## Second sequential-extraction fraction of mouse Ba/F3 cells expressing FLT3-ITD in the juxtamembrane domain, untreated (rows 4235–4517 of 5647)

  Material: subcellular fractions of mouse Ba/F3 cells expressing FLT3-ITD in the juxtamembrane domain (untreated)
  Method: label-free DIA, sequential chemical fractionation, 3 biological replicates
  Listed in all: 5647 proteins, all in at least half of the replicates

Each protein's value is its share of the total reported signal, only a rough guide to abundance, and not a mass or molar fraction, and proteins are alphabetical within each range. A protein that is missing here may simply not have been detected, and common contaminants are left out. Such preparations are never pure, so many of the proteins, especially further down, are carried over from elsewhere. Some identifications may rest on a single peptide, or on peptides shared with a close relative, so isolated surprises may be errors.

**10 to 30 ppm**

| gene name | name | known location |
| --- | --- | --- |
| 4930430F08Rik |  |  |
| Abhd11 | sn-1-specific diacylglycerol lipase ABHD11 | mitochondrion |
| Akirin2 | Akirin-2 | nucleus and cytoplasm |
| Ap5b1 | AP-5 complex subunit beta-1 |  |
| Apip | Methylthioribulose-1-phosphate dehydratase | cytoplasm |
| Aspscr1 | Tether containing UBX domain for GLUT4 | endomembrane system and endoplasmic reticulum |
| Atxn7l2 |  |  |
| Aven | Cell death regulator Aven | endomembrane system |
| Bloc1s3 | Biogenesis of lysosome-related organelles complex 1 subunit 3 | cytoplasm |
| Ccne2 | G1/S-specific cyclin-E2 | nucleus |
| Cdk10 | Cyclin-dependent kinase 10 | cytoplasm and cytoskeleton |
| Cdk5rap2 | CDK5 regulatory subunit-associated protein 2 | cytoplasm and cytoskeleton |
| Cdkn1a | Cyclin-dependent kinase inhibitor 1 | cytoplasm and nucleus |
| Chek2 | Serine/threonine-protein kinase Chk2 | nucleus and pml body |
| Cmc1 | COX assembly mitochondrial protein homolog | mitochondrion |
| Cmc2 | COX assembly mitochondrial protein 2 homolog | mitochondrion |
| Comt | Catechol O-methyltransferase | cytoplasm and cell membrane |
| Csnk1e | Casein kinase I isoform epsilon | cytoplasm and nucleus |
| Dcp2 | m7GpppN-mRNA hydrolase | cytoplasm and p-body |
| Dda1 | DET1- and DDB1-associated protein 1 |  |
| Ddx10 | Probable ATP-dependent RNA helicase DDX10 | cytoplasm and nucleus |
| Diablo | Diablo IAP-binding mitochondrial protein | mitochondrion and cytoplasm |
| Efcc1 | EF-hand and coiled-coil domain-containing protein 1 |  |
| Efr3a | Protein EFR3 homolog A | cell membrane and cytoplasm |
| Emc2 | ER membrane protein complex subunit 2 | endoplasmic reticulum |
| Endod1 | Endonuclease domain-containing 1 protein | secreted |
| Eral1 | GTPase Era, mitochondrial | mitochondrion |
| Ergic2 | Endoplasmic reticulum-Golgi intermediate compartment protein 2 | endoplasmic reticulum and Golgi |
| Erlin2 | Erlin-2 | endoplasmic reticulum |
| F10 | Coagulation factor X | secreted |
| Faf2 | FAS-associated factor 2 | cytoplasm and lipid droplet |
| Fbxl18 |  |  |
| Fdx2 | Ferredoxin-2, mitochondrial | mitochondrion |
| Flad1 | FAD synthase | cytoplasm |
| Fra10ac1 | Protein FRA10AC1 homolog | nucleus |
| Gapt | Protein GAPT | cell membrane |
| Gclc | Glutamate--cysteine ligase catalytic subunit |  |
| Gcnt1 | Beta-1,3-galactosyl-O-glycosyl-glycoprotein beta-1,6-N-acetylglucosaminyltransferase | Golgi |
| Gli2 | Zinc finger protein GLI2 | nucleus and cytoplasm |
| Glipr2 | Golgi-associated plant pathogenesis-related protein 1 | Golgi |
| Gns | N-acetylglucosamine-6-sulfatase | lysosome |
| Gpr107 | Protein GPR107 | cell membrane and Golgi |
| Ift80 | Intraflagellar transport protein 80 homolog | cytoplasm and cytoskeleton |
| Jakmip3 | Janus kinase and microtubule-interacting protein 3 | Golgi |
| Kmt2a | Histone-lysine N-methyltransferase 2A | nucleus |
| Lmtk2 | Serine/threonine-protein kinase LMTK2 | membrane |
| Lsm11 | U7 snRNA-associated Sm-like protein LSm11 | nucleus |
| Mgat1 | Alpha-1,3-mannosyl-glycoprotein 2-beta-N-acetylglucosaminyltransferase | Golgi and cytoplasm |
| Mms19 | MMS19 nucleotide excision repair protein homolog | nucleus and cytoplasm |
| Mrpl15 | Large ribosomal subunit protein uL15m | mitochondrion |
| Mrpl16 | Large ribosomal subunit protein uL16m | mitochondrion |
| Mrpl47 | Large ribosomal subunit protein uL29m | mitochondrion |
| Mrps17 | Small ribosomal subunit protein uS17m | mitochondrion |
| Mrps18b | Small ribosomal subunit protein mS40 | mitochondrion |
| Mrps35 | Small ribosomal subunit protein mS35 | mitochondrion |
| Msto1 | Protein misato homolog 1 | mitochondrion and cytoplasm |
| Nadk2 | NAD kinase 2, mitochondrial | mitochondrion |
| Nme3 | Nucleoside diphosphate kinase 3 | mitochondrion and cytoplasm |
| Nudt2 | Bis(5'-nucleosyl)-tetraphosphatase [asymmetrical] |  |
| Peak1 | Inactive tyrosine-protein kinase PEAK1 | cytoplasm and cytoskeleton |
| Pgrmc2 | Membrane-associated progesterone receptor component 2 | membrane and nucleus |
| Pi4kb | Phosphatidylinositol 4-kinase beta | endomembrane system and mitochondrion |
| Plcl2 | Inactive phospholipase C-like protein 2 | cytoplasm |
| Ppm1m | Protein phosphatase 1M | nucleus |
| Ppp4r3b | Serine/threonine-protein phosphatase 4 regulatory subunit 3B | cytoplasm and cytoskeleton |
| Psd4 | PH and SEC7 domain-containing protein 4 | cell membrane and cell projection |
| Psmg2 | Proteasome assembly chaperone 2 | nucleus |
| Ptpn23 | Tyrosine-protein phosphatase non-receptor type 23 | nucleus and cytoplasm |
| Rara | Retinoic acid receptor alpha | nucleus and cytoplasm |
| Rassf5 | Ras association domain-containing protein 5 | cytoplasm and cytoskeleton |
| Resf1 | Retroelement silencing factor 1 | nucleus |
| Rgs19 | Regulator of G-protein signaling 19 | membrane |
| Rmnd5a | E3 ubiquitin-protein ligase RMND5A | nucleus and nucleoplasm |
| Rnasel | 2-5A-dependent ribonuclease | cytoplasm and mitochondrion |
| Senp7 | Sentrin-specific protease 7 | cytoplasm |
| Slc9a3r2 |  |  |
| Smad3 | Mothers against decapentaplegic homolog 3 | cytoplasm and nucleus |
| Snx11 | Sorting nexin-11 | cell membrane and endosome |
| Synrg | Synergin gamma | cytoplasm and cytosol |
| Tcirg1 |  |  |
| Terf1 | Telomeric repeat-binding factor 1 | nucleus and chromosome |
| Tnrc6b | Trinucleotide repeat-containing gene 6B protein | cytoplasm and p-body |
| Tor1a | Torsin-1A | endoplasmic reticulum and nucleus |
| Traf2 | TNF receptor-associated factor 2 | cytoplasm |
| Trappc6a | Trafficking protein particle complex subunit 6A | Golgi and endoplasmic reticulum |
| Trmt1 | tRNA (guanine(26)-N(2))-dimethyltransferase | mitochondrion and nucleus |
| Trpv2 | Transient receptor potential cation channel subfamily V member 2 | cell membrane and cytoplasm |
| Uba5 | Ubiquitin-like modifier-activating enzyme 5 | cytoplasm and nucleus |
| Ubxn4 | UBX domain-containing protein 4 | endoplasmic reticulum and nucleus |
| Wdr6 | tRNA (34-2'-O)-methyltransferase regulator WDR6 | cytoplasm |
| Wwox | WW domain-containing oxidoreductase | cytoplasm and nucleus |
| Zfp444 |  |  |
| Zfp644 |  |  |
| Zfpl1 | Zinc finger protein-like 1 | Golgi |

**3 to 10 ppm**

| gene | description | known location |
| --- | --- | --- |
| 1110065P20Rik |  |  |
| 1810022K09Rik |  |  |
| 2310057M21Rik |  |  |
| Abhd14b | Putative protein-lysine deacylase ABHD14B | cytoplasm and nucleus |
| Abhd4 | (Lyso)-N-acylphosphatidylethanolamine lipase |  |
| Abl2 | Tyrosine-protein kinase ABL2 | cytoplasm and cytoskeleton |
| Adam8 | Disintegrin and metalloproteinase domain-containing protein 8 | membrane |
| Adap1 |  |  |
| Add2 | Beta-adducin | cytoplasm and cytoskeleton |
| Aff2 | AF4/FMR2 family member 2 | nucleus |
| Agap2 | Arf-GAP with GTPase, ANK repeat and PH domain-containing protein 2 | cytoplasm and nucleus |
| Ahdc1 | Transcription factor Gibbin | nucleus and chromosome |
| Akap8l | A-kinase anchor protein 8-like | nucleus and pml body |
| Akr1c12 |  |  |
| Akt1 | RAC-alpha serine/threonine-protein kinase | cytoplasm and nucleus |
| Anapc11 | Anaphase-promoting complex subunit 11 | cytoplasm and nucleus |
| Angptl2 | Angiopoietin-related protein 2 | secreted |
| Ankrd28 | Serine/threonine-protein phosphatase 6 regulatory ankyrin repeat subunit A | nucleus and nucleoplasm |
| Araf | Serine/threonine-protein kinase A-Raf |  |
| Arih2 | E3 ubiquitin-protein ligase ARIH2 | nucleus and cytoplasm |
| Armc6 | Armadillo repeat-containing protein 6 |  |
| Atxn3 | Ataxin-3 | nucleus and lysosome |
| B3GNT2 | N-acetyllactosaminide beta-1,3-N-acetylglucosaminyltransferase 2 | Golgi |
| Bloc1s5 | Biogenesis of lysosome-related organelles complex 1 subunit 5 |  |
| Cabin1 |  |  |
| Casp2 | Caspase-2 |  |
| Ccdc137 | Coiled-coil domain-containing protein 137 | chromosome |
| Cdk5 | Cyclin-dependent kinase 5 | nucleus and cytoplasm |
| Celsr3 | Cadherin EGF LAG seven-pass G-type receptor 3 | cell membrane |
| Cenpc | Centromere protein C | nucleus and chromosome |
| Cenps | Centromere protein S | nucleus and chromosome |
| Cenpx | Centromere protein X | nucleus and chromosome |
| Ciao2a | Cytosolic iron-sulfur assembly component 2A | cytoplasm |
| Clk1 | Dual specificity protein kinase CLK1 | nucleus |
| Cln5 | Bis(monoacylglycero)phosphate synthase CLN5 | lysosome and membrane |
| Cnot6 | CCR4-NOT transcription complex subunit 6 | cytoplasm and nucleus |
| Crlf3 | Cytokine receptor-like factor 3 | cytoplasm |
| Crtap | Cartilage-associated protein | secreted and extracellular space |
| Csf2rb2 | Interleukin-3 receptor class 2 subunit beta | membrane |
| Csnk1g1 | Casein kinase I isoform gamma-1 | cytoplasm |
| Cyth4 | Cytohesin-4 | cell membrane |
| Dcaf8 | DDB1- and CUL4-associated factor 8 | nucleus and cytoplasm |
| Dck | Deoxycytidine kinase | nucleus |
| Ddx54 | ATP-dependent RNA helicase DDX54 | nucleus and nucleolus |
| Dguok | Deoxyguanosine kinase, mitochondrial | mitochondrion and cytoplasm |
| Dhps | Deoxyhypusine synthase |  |
| Dohh | Deoxyhypusine hydroxylase |  |
| Dph1 | 2-(3-amino-3-carboxypropyl)histidine synthase subunit 1 | nucleus and cytoplasm |
| Entpd5 | Ectonucleoside triphosphate diphosphohydrolase 5 | endoplasmic reticulum and secreted |
| Fbxo3 | F-box only protein 3 | nucleus |
| Fbxo30 | F-box only protein 30 |  |
| Fbxo5 | F-box only protein 5 | nucleus and cytoplasm |
| Fbxo6 | F-box only protein 6 | cytoplasm |
| Galk2 | N-acetylgalactosamine kinase |  |
| Gemin6 | Gem-associated protein 6 | nucleus and nucleoplasm |
| Gla | Alpha-galactosidase A | lysosome |
| Gmds | GDP-mannose 4,6 dehydratase |  |
| Golga7 | Golgin subfamily A member 7 | Golgi |
| Gorab | RAB6-interacting golgin | cytoplasm and Golgi |
| Gpx1 | Glutathione peroxidase 1 | cytoplasm and mitochondrion |
| Gripap1 | GRIP1-associated protein 1 | early endosome membrane and recycling endosome membrane |
| Gsdmdc1 |  |  |
| Hbp1 | HMG box-containing protein 1 | nucleus |
| Hint3 | Adenosine 5'-monophosphoramidase HINT3 | cytoplasm and nucleus |
| Hmgcs1 | Hydroxymethylglutaryl-CoA synthase, cytoplasmic | cytoplasm |
| Homer3 | Homer protein homolog 3 | cytoplasm and postsynaptic density |
| Ino80d | INO80 complex subunit D | nucleus |
| Ints6l | Integrator complex subunit 6-like |  |
| Kctd20 | BTB/POZ domain-containing protein KCTD20 | cytoplasm |
| Kctd9 | BTB/POZ domain-containing protein KCTD9 |  |
| Klc2 | Kinesin light chain 2 | cytoplasm and cytoskeleton |
| Klhl22 | Kelch-like protein 22 | cytoplasm and cytosol |
| Kmt2b | Histone-lysine N-methyltransferase 2B | nucleus |
| Kptn | KICSTOR complex protein kaptin | lysosome and cell projection |
| Lnpk | Endoplasmic reticulum junction formation protein lunapark | endoplasmic reticulum |
| Maea | E3 ubiquitin-protein transferase MAEA | cytoplasm and nucleus |
| Map2k2 | Dual specificity mitogen-activated protein kinase kinase 2 | cytoplasm and membrane |
| Mapk8 | Mitogen-activated protein kinase 8 | cytoplasm and nucleus |
| Mapkapk2 | MAP kinase-activated protein kinase 2 | cytoplasm and nucleus |
| Mccc2 | Methylcrotonoyl-CoA carboxylase beta chain, mitochondrial | mitochondrion |
| Mgat2 | Alpha-1,6-mannosyl-glycoprotein 2-beta-N-acetylglucosaminyltransferase | Golgi |
| Mmab | Corrinoid adenosyltransferase MMAB | mitochondrion |
| Mms22l | Protein MMS22-like | nucleus and chromosome |
| Mrpl17 | Large ribosomal subunit protein bL17m | mitochondrion |
| Mrpl49 | Large ribosomal subunit protein mL49 | mitochondrion |
| Mrpl9 | Large ribosomal subunit protein bL9m | mitochondrion |
| Mrps18a | Large ribosomal subunit protein mL66 | mitochondrion |
| Mrps30 | Large ribosomal subunit protein mL65 | mitochondrion |
| Mrps36 |  |  |
| Msl3 | MSL complex subunit 3 | nucleus |
| Mtfr1l | Mitochondrial fission regulator 1-like | mitochondrion |
| Naa16 | N-alpha-acetyltransferase 16, NatA auxiliary subunit |  |
| Nae1 | NEDD8-activating enzyme E1 regulatory subunit | cell membrane |
| Naxd | ATP-dependent (S)-NAD(P)H-hydrate dehydratase | mitochondrion |
| Ncoa2 | Nuclear receptor coactivator 2 | nucleus |
| Ncoa4 | Nuclear receptor coactivator 4 | cytoplasmic vesicle and autophagosome |
| Nfat5 | Nuclear factor of activated T-cells 5 | nucleus and cytoplasm |
| Nipsnap3b | Protein NipSnap homolog 3B | cytoplasm and cytosol |
| Noc2l | Nucleolar complex protein 2 homolog | nucleus and nucleoplasm |
| Notch2 | Neurogenic locus notch homolog protein 2 | cell membrane and nucleus |
| Nrbf2 | Nuclear receptor-binding factor 2 | nucleus and cytoplasm |
| Nthl1 | Endonuclease III-like protein 1 | nucleus and mitochondrion |
| Nubp1 | Cytosolic Fe-S cluster assembly factor NUBP1 | cytoplasm and nucleus |
| Odf2 | Outer dense fiber protein 2 | cytoplasm and cytoskeleton |
| Ogfod1 | Prolyl 3-hydroxylase OGFOD1 | cytoplasm and nucleus |
| Osbpl3 | Oxysterol-binding protein-related protein 3 | endoplasmic reticulum and cytoplasm |
| Pars2 | Probable proline--tRNA ligase, mitochondrial | mitochondrion |
| Pcbd2 | Pterin-4-alpha-carbinolamine dehydratase 2 |  |
| Pcmtd2 | Protein-L-isoaspartate O-methyltransferase domain-containing protein 2 | cytoplasm |
| Pdp2 | [Pyruvate dehydrogenase [acetyl-transferring]]-phosphatase 2, mitochondrial | mitochondrion |
| Pdpr | Pyruvate dehydrogenase phosphatase regulatory subunit, mitochondrial | mitochondrion |
| Pex5 | Peroxisomal targeting signal 1 receptor | cytoplasm and cytosol |
| Phf14 | PHD finger protein 14 | nucleus and chromosome |
| Pik3ca | Phosphatidylinositol 4,5-bisphosphate 3-kinase catalytic subunit alpha isoform |  |
| Pofut2 | GDP-fucose protein O-fucosyltransferase 2 | endoplasmic reticulum and Golgi |
| Ppm1a | Protein phosphatase 1A | nucleus and cytoplasm |
| Ppp1r9b | Neurabin-2 | cytoplasm and cytoskeleton |
| Prelid1 | PRELI domain-containing protein 1, mitochondrial | mitochondrion |
| Prpf39 | Pre-mRNA-processing factor 39 | nucleus |
| Ptpn4 | Tyrosine-protein phosphatase non-receptor type 4 | cell membrane and cytoplasm |
| Qser1 | Glutamine and serine-rich protein 1 | chromosome |
| Rab17 | Ras-related protein Rab-17 | recycling endosome membrane and melanosome |
| Rab38 | Ras-related protein Rab-38 | cell membrane and cytoplasmic vesicle |
| Rabac1 | Prenylated Rab acceptor protein 1 | cell membrane and cytoplasm |
| Rad17 | Cell cycle checkpoint protein RAD17 | nucleus and chromosome |
| Rad9a | Cell cycle checkpoint control protein RAD9A | nucleus |
| Rbm45 | RNA-binding protein 45 | cytoplasm and nucleus |
| Rfk | Riboflavin kinase | cytoplasm |
| Rfxank | DNA-binding protein RFXANK | cytoplasm and nucleus |
| Rnf138 | E3 ubiquitin-protein ligase RNF138 | chromosome |
| Rpusd2 | Pseudouridylate synthase RPUSD2 |  |
| Rufy2 | RUN and FYVE domain-containing protein 2 | nucleus |
| Samd9l | Sterile alpha motif domain-containing protein 9-like | early endosome and mitochondrion |
| Scamp1 | Secretory carrier-associated membrane protein 1 | Golgi and recycling endosome membrane |
| Scpep1 | Retinoid-inducible serine carboxypeptidase | secreted |
| Scrn3 | Secernin-3 |  |
| Sdsl | Serine dehydratase-like |  |
| Sec11a | Signal peptidase complex catalytic subunit SEC11A | endoplasmic reticulum |
| Sec11c | Signal peptidase complex catalytic subunit SEC11C | endoplasmic reticulum |
| Secisbp2 | Selenocysteine insertion sequence-binding protein 2 | cytoplasm and nucleus |
| Serinc3 | Serine incorporator 3 | cell membrane and Golgi |
| Ski | Ski oncogene | nucleus |
| Slc12a9 | Solute carrier family 12 member 9 | cell membrane and lysosome |
| Slc25a25 | Mitochondrial adenyl nucleotide antiporter SLC25A25 | mitochondrion |
| Slc7a6os | Probable RNA polymerase II nuclear localization protein SLC7A6OS | cytoplasm and nucleus |
| Slfn5 | Schlafen family member 5 |  |
| Snx20 | Sorting nexin-20 | early endosome membrane and cell membrane |
| Snx7 | Sorting nexin-7 | early endosome membrane |
| Spryd7 | SPRY domain-containing protein 7 |  |
| Steap3 | Metalloreductase STEAP3 | endosome membrane |
| Syn2 | Synapsin-2 | synapse |
| Tab2 | TGF-beta-activated kinase 1 and MAP3K7-binding protein 2 | membrane and endosome membrane |
| Tapbp | Tapasin | endoplasmic reticulum |
| Tars2 | Threonine--tRNA ligase, mitochondrial | mitochondrion |
| Tasp1 | Threonine aspartase 1 |  |
| Tax1bp3 | Tax1-binding protein 3 | cytoplasm and nucleus |
| Tbc1d10a | TBC1 domain family member 10A | cell projection and microvillus |
| Thap1 | THAP domain-containing protein 1 | nucleus and nucleoplasm |
| Timeless | Protein timeless homolog | nucleus and chromosome |
| Tjap1 | Tight junction-associated protein 1 | Golgi and cell junction |
| Tmco6 | Transmembrane and coiled-coil domain-containing protein 6 | membrane |
| Tmem123 | Porimin | membrane |
| Tnfaip3 | Tumor necrosis factor alpha-induced protein 3 | cytoplasm and nucleus |
| Tonsl | Tonsoku-like protein | nucleus and chromosome |
| Top3a | DNA topoisomerase 3-alpha | mitochondrion |
| Trmt5 | tRNA (guanine(37)-N(1))-methyltransferase | mitochondrion and nucleus |
| Ttc14 | Tetratricopeptide repeat protein 14 |  |
| Tubal3 | Tubulin alpha chain-like 3 | cytoplasm and cytoskeleton |
| Tube1 | Tubulin epsilon chain | cytoplasm and cytoskeleton |
| Ube3c | Ubiquitin-protein ligase E3C |  |
| Ubr7 | Putative E3 ubiquitin-protein ligase UBR7 |  |
| Ubxn6 | UBX domain-containing protein 6 | cytoplasm and cytosol |
| Ufl1 | E3 UFM1-protein ligase 1 | endoplasmic reticulum and cytoplasm |
| Ufsp2 | Ufm1-specific protease 2 | endoplasmic reticulum and cytoplasm |
| Urb1 | Nucleolar pre-ribosomal-associated protein 1 | nucleus and nucleolus |
| Usp25 | Ubiquitin carboxyl-terminal hydrolase 25 | cytoplasm and nucleus |
| Usp32 | Ubiquitin carboxyl-terminal hydrolase 32 | Golgi |
| Usp34 | Ubiquitin carboxyl-terminal hydrolase 34 |  |
| Vkorc1l1 | Vitamin K epoxide reductase complex subunit 1-like protein 1 | endoplasmic reticulum |
| Vps50 | Syndetin | recycling endosome and membrane |
| Wdfy1 | WD repeat and FYVE domain-containing protein 1 | early endosome |
| Yipf4 | Protein YIPF4 | Golgi |
| Yipf5 | Protein YIPF5 | Golgi and cytoplasmic vesicle |
| Zbtb40 |  |  |
| Zmat5 | Zinc finger matrin-type protein 5 | nucleus |
| Znf507 | Zinc finger protein 507 | nucleus |
| Znf629 | Zinc finger protein 629 | nucleus |
| Znf771 | Zinc finger protein 771 | nucleus |
| Zswim1 | Zinc finger SWIM domain-containing protein 1 |  |